# Rattus norvegicus Stat3 – Signal transducer and activator of transcription 3 [P52631]

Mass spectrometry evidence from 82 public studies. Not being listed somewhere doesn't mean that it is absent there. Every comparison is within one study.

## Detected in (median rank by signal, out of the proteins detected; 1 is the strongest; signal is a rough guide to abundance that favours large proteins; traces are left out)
* Sertoli cells	rank 500 of 4400 (1 study)
* NR8383 macrophages	rank 310 of 1300 (1 study)
* INS-1E cells	rank 700 of 6300 (2 studies, 470 to 930)
* NR8383 cells	rank 580 of 3700 (2 studies, 320 to 840)
* cardiomyocytes	rank 570 of 3500 (4 studies, 420 to 1600)
* neurointermediate lobe of pituitary	rank 920 of 7400 (2 studies, 660 to 1200)
* left atrium	rank 840 of 5600 (1 study)
* prostate	rank 700 of 3900 (1 study)
* right atrium	rank 870 of 5700 (1 study)
* astrocytes	rank 700 of 3700 (1 study)
* cardiac fibroblasts	rank 650 of 2800 (1 study)
* cultured neuronal cells	rank 990 of 6300 (1 study)
* cardiomyocyte-neuron co-culture	rank 620 of 2500 (1 study)
* right ventricle	rank 940 of 5300 (1 study)
* left ventricle	rank 990 of 5400 (1 study)
* thymus	rank 890 of 3800 (1 study)
* INS-1 832/13 cells	rank 820 of 3200 (1 study)
* heart ventricle	rank 720 of 2100 (1 study)
* biotube graft	rank 660 of 1600 (1 study)
* INS-1 cells	rank 1200 of 5000 (1 study)
* primitive heart tube	rank 1500 of 7100 (1 study)
* bronchoalveolar lavage fluid	rank 600 of 1100 (1 study)
* lung	rank 1300 of 5100 (3 studies, 860 to 1900)
* PC12 cells	rank 1000 of 2900 (2 studies, 580 to 1500)
* liver	rank 1100 of 3500 (10 studies, middle half 830 to 1400)
* primary hepatocytes	rank 910 of 2200 (1 study)
* heart left ventricle	rank 1200 of 3300 (4 studies, 410 to 1500)
* heart	rank 1300 of 4100 (10 studies, middle half 1200 to 1800)
* cochlea	rank 920 of 2000 (1 study)
* trigeminal ganglion	rank 1500 of 4800 (1 study)
* lateral septum	rank 1400 of 3800 (1 study)
* RCS cells	rank 1300 of 3400 (1 study)
* glomerulus	rank 1800 of 6200 (1 study)
* colon	rank 1000 of 1800 (1 study)
* R28 cells	rank 1600 of 4200 (1 study)
* C6 cells	rank 930 of 1300 (1 study)
* ovary	rank 1300 of 2400 (1 study)
* bone marrow mesenchymal stromal cells	rank 2300 of 7300 (1 study)
* cortical neurons	rank 1900 of 4700 (1 study)
* atrial cardiomyocytes	rank 1800 of 4400 (1 study)
* kidney	rank 2200 of 6200 (4 studies, 1700 to 2700)
* kidney tubules	rank 2400 of 5900 (1 study)
* submandibular gland	rank 2100 of 4700 (1 study)
* spinal cord	rank 2300 of 5500 (4 studies, 1600 to 3300)
* spleen	rank 1600 of 2600 (1 study)
* heart primordium	rank 2700 of 7200 (1 study)
* spermatocytes	rank 2200 of 4300 (1 study)
* spermatids	rank 2200 of 4200 (1 study)
* hippocampus	rank 3000 of 6800 (4 studies, 2900 to 4100)
* brain	rank 2200 of 3500 (3 studies, 2000 to 4400)
* skeletal muscle	rank 2200 of 3400 (1 study)
* frontal cortex	rank 3300 of 6700 (1 study)
* medial amygdala	rank 2800 of 4500 (1 study)
* cerebellum molecular layer	rank 3400 of 5100 (1 study)
* cerebellar white matter	rank 3400 of 4900 (1 study)

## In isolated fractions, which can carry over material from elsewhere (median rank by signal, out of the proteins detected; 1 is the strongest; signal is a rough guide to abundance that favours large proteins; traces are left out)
* INS-1E cells, cytoplasm	rank 510 of 6800 (1 study)
* L6 myoblasts, membranes	rank 1200 of 6200 (1 study)
* liver, microsomes	rank 1300 of 5400 (1 study)

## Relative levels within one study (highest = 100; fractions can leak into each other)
* lung 100, skeletal muscle 64, kidney 61, testis 23
* microvascular fragment spheroids 100, tumor cell spheroids 74, angiotumoroids 43
* fractions of INS-1E cells: cytoplasm 100, whole 40, nucleus 4, membranes 2

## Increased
* hypoxia-ischemia with placebo vs sham surgery — right brain hemisphere of postnatal day 7 Wistar rat pups — 2.3x (n=12)
* TNBS-induced ulcerative colitis vs untreated control — colon tissue of rats — 1.6x (n=3)
* NHE6 knockout vs wild type — hippocampus of young (1.5-month-old) male rats — 1.4x (n=7)
* NHE6 knockout vs wild type — hippocampus of 8.5-month-old male rats — 1.5x (n=7)
* 3 days of differentiation vs undifferentiated myoblasts — membrane-enriched fraction of rat L6 myoblast cell line differentiated into myotubes — 1.4x (n=3)
* 7-day myotubes vs undifferentiated myoblasts — membrane-enriched fraction of rat L6 myoblast cell line differentiated into myotubes — 1.5x (n=3)

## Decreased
* angiotumoroid (tumor cells plus microvascular fragments) vs microvascular fragment spheroid — angiotumoroids of primary rat breast tumor cells co-cultured with adipose-derived microvascular fragments in low-attachment culture vs spheroids of rat adipose-derived microvascular fragments grown in low-attachment culture — 2.3x (n=4)

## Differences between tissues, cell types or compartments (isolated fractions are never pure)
* cardiac fibroblasts vs cardiomyocytes — Rattus norvegicus — 1.8x lower (n=3)
* defect callus with scaffold vs contralateral bone, diabetic rats, 21 days — femoral bone tissue of rats — 1.4x lower (n=4)
* cytoplasm vs total lysate — Rattus norvegicus INS-1E cells — 1.9x higher (n=3)
* membrane fraction vs total lysate — Rattus norvegicus INS-1E cells — 20x lower (n=3)
* nucleus vs total lysate — Rattus norvegicus INS-1E cells — 11x lower (n=3)
* lung vs kidney — Rattus norvegicus — 1.5x higher (n=4)
* testis vs kidney — Rattus norvegicus — 2.5x lower (n=4)